**Spg11 (Spatacsin) in Mus musculus [Q3UHA3]**

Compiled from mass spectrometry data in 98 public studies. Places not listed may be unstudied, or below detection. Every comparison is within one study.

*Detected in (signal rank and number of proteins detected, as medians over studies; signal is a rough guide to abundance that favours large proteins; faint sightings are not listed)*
- alveolar macrophages  no. 1100 of 4000 (1 study)
- cone photoreceptors  no. 660 of 1100 (1 study)
- fetal liver HSPCs  no. 1500 of 3800 (1 study)
- cortical GFP-negative cells  no. 1800 of 3900 (2 studies, 400 to 3200)
- B cells  no. 2700 of 6800 (2 studies, 1700 to 3700)
- spermatocytes  no. 2800 of 7000 (1 study)
- N9 microglia  no. 2700 of 6300 (1 study)
- spermatogonia  no. 2700 of 5900 (2 studies, 2300 to 3100)
- podocytes  no. 3200 of 7400 (1 study)
- naive CD4+ T cells  no. 2500 of 4500 (1 study)
- bone marrow-derived macrophages  no. 3000 of 6400 (4 studies, 1500 to 4400)
- MH22a cells  no. 3000 of 6300 (1 study)
- round spermatids  no. 3200 of 7000 (1 study)
- embryonic fibroblasts  no. 3300 of 7300 (6 studies, 2100 to 5700)
- preosteoclasts  no. 2900 of 5600 (1 study)
- ML-1 cells  no. 3300 of 7000 (1 study)
- B16-F10 cells  no. 3400 of 7400 (1 study)
- activated B cells  no. 3600 of 7800 (2 studies, 2400 to 4900)
- spleen B cells  no. 3200 of 5900 (2 studies, 2800 to 3600)
- cortical astrocytes  no. 3400 of 6500 (1 study)
- NSC-34 cells  no. 3500 of 6300 (1 study)
- Th17 cells  no. 3500 of 6000 (1 study)
- lung fibroblasts  no. 3800 of 7100 (1 study)
- pancreatic cancer cells  no. 3900 of 7100 (1 study)
- heart left ventricle  no. 3300 of 5000 (1 study)
- mini-oocytes  no. 3600 of 6000 (1 study)
- kidney  no. 4300 of 8200 (2 studies, 4000 to 4500)
- Th2 cells  no. 4000 of 7200 (1 study)
- liver  no. 4100 of 7000 (13 studies, middle half 3500 to 4300)
- spinal cord macrophages  no. 4500 of 8400 (1 study)
- BV-2 cells  no. 4400 of 8100 (1 study)
- MutuDC cells  no. 3900 of 6400 (1 study)
- MIN6 cells  no. 4500 of 8300 (1 study)
- blood progenitor cells  no. 4500 of 8300 (1 study)
- retina  no. 4200 of 7300 (1 study)
- spleen  no. 4000 of 6200 (2 studies, 2500 to 5500)
- immortalized bone marrow-derived macrophages  no. 4100 of 6300 (1 study)
- microglia  no. 4900 of 8500 (2 studies, 4100 to 5600)
- brown adipose tissue  no. 4400 of 7000 (2 studies, 3300 to 5500)
- mast cells  no. 4300 of 6600 (1 study)
- embryonic stem cells  no. 4600 of 7200 (4 studies, 2300 to 5300)
- testis  no. 4800 of 7800 (4 studies, 1400 to 5800)
- CD8 T cells  no. 4400 of 6500 (2 studies)
- forebrain  no. 4800 of 7600 (1 study)
- liver sinusoidal endothelial cells  no. 4500 of 6500 (1 study)
- visceral adipose tissue  no. 5200 of 8700 (1 study)
- lung  no. 5400 of 9100 (3 studies, 4000 to 5900)
- CD4+ T cells  no. 4800 of 7100 (3 studies, 3200 to 4800)
- cultured microglia  no. 4700 of 7000 (1 study)
- glomeruli  no. 5600 of 9700 (1 study)
- subcutaneous adipose tissue  no. 5300 of 8700 (1 study)
- hepatocytes  no. 5000 of 7700 (2 studies, 4700 to 5300)
- fibroblasts  no. 5100 of 7900 (1 study)
- Hepa 1-6 cells  no. 5100 of 7800 (1 study)
- gonadal white adipocytes  no. 5200 of 7600 (1 study)
- brain  no. 6000 of 9700 (2 studies, 5900 to 6200)
- hepatoma cells  no. 5800 of 8600 (1 study)
- primary neurons  no. 6000 of 9200 (1 study)
- IMG microglial cells  no. 5800 of 8300 (1 study)
- striatum  no. 6000 of 8800 (1 study)

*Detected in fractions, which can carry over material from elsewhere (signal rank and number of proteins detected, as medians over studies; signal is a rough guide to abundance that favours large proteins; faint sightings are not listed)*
- cerebellum, synaptic membranes  no. 870 of 3000 (1 study)

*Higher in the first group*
- membrane fraction of bone marrow cells from INR leukemic mice co-cultured with bone marrow endothelial cells; Compound 27 Elovl1 inhibitor (7 days) vs vehicle: 1.9-fold (n=3)
- primary CD4+ T cells from mice transduced with a Foxk1 vector vs primary CD4+ T cells from mice transduced with an empty vector; FOXK1 overexpression vs empty vector, both activated with CD3/CD28 for 48 h: 1.5-fold (n=4)
- cytoplasmic fraction of livers from 3-month-old C57BL/6 mice; hepatocyte-specific Atg7 knockout vs control: 5.7-fold
- cytoplasmic fraction of livers from 3-month-old C57BL/6 mice; hepatocyte Atg7 knockout with p62 S351A vs control: 3.1-fold
- quiescent primary lung fibroblasts from mice, grown to confluence in culture; 32 °C vs 37 °C, both in 350 mOsm/l medium: 1.3-fold (n=2)
- acutely isolated (CD11b MACS) microglia from mice; Cln3Δex7/8 homozygous vs control, at 3 months of age: 1.9-fold (n=5)
- pancreatic islets of female mice; beta-cell Vps41 knockout vs floxed control: 2.6-fold (n=3)

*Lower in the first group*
- primary B cells from mouse lymph nodes, activated in culture; LPS + IL-4 stimulation vs naive: 2.5-fold (n=3)
- primary B cells from mouse lymph nodes; activated vs naive: 2.2-fold (n=3)
- CD19+ B cells sorted from lymph nodes of adult C57BL/6 mice; LPS and IL-4 (24 h) vs naive: 1.5-fold (n=3)
- B cells purified from lymph nodes of adult C57BL/6 mice; anti-IgM (40 h) vs naive: 2.4-fold (n=3)
- B cells purified from lymph nodes of adult C57BL/6 mice; anti-IgM + anti-CD40 (40 h) vs naive: 2.2-fold (n=3)
- B cells purified from lymph nodes of adult C57BL/6 mice; anti-IgM + anti-CD40 + IL-4 (40 h) vs naive: 2.1-fold (n=3)
- B cells purified from lymph nodes of adult C57BL/6 mice; anti-IgM + IL-4 (40 h) vs naive: 1.6-fold (n=3)
- mouse embryonic fibroblasts and early iPSC colonies during reprogramming with Yamanaka factors; day 3 vs day 0 of reprogramming, wild-type: 2-fold (n=3)
- mouse embryonic stem cell-derived gastruloids; 120 h vs 0 h: 1.7-fold (n=3)
- cytoplasmic fraction of livers from 3-month-old C57BL/6 mice; p62 T352A knock-in vs p62 wild type, both with hepatocyte Atg7 knockout: 2.7-fold
- cultured primary mouse mast cells; IgE and IL-4 vs untreated: 2-fold (n=4)
- right ventricle of mice; Pkp2 conditional knockout vs control: 1.4-fold (n=5)

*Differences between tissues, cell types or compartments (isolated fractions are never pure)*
- Mus musculus synaptic membranes; cerebellum vs hippocampus, males: 1.6-fold higher (n=4)
- Mus musculus; kidney vs brain: 1.4-fold higher (n=2)
- Mus musculus; liver vs brain: 1.4-fold higher (n=2)
- Mus musculus membranes; lung vs liver: 32-fold higher (n=3)

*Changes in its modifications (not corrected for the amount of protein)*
- S1932 phosphorylation (Q3UHA3): Erk1-knockout, Erk2-null mouse embryonic stem cells expressing analogue-sensitive Erk2 Q103A and inducible cRAF-ErT2; 4OHT induction of cRAF-ErT2 (2 h) vs non-induced, both with DMSO: 1.8-fold higher (n=3)
- S1932 phosphorylation (Q3UHA3): Erk1-knockout, Erk2-null mouse embryonic stem cells expressing analogue-sensitive Erk2 Q103A and inducible cRAF-ErT2; 1-NM-PP1 vs DMSO pretreatment, both with 4OHT induction: 1.7-fold lower (n=3)
- S1945 phosphorylation (Q3UHA3): mouse Ba/F3 pro-B cells expressing JAK2; ruxolitinib and EPO vs EPO alone, wild-type JAK2: 1.8-fold higher (n=4)
- S1948 phosphorylation (Q3UHA3): mouse Ba/F3 pro-B cells expressing JAK2; JAK2 V617F vs wild-type JAK2, both untreated: 1.8-fold higher (n=4)
- S1948 phosphorylation (Q3UHA3): mouse Ba/F3 pro-B cells expressing JAK2 V617F; Ybx1 shRNA knockdown vs non-targeting shRNA: 1.8-fold higher (n=4)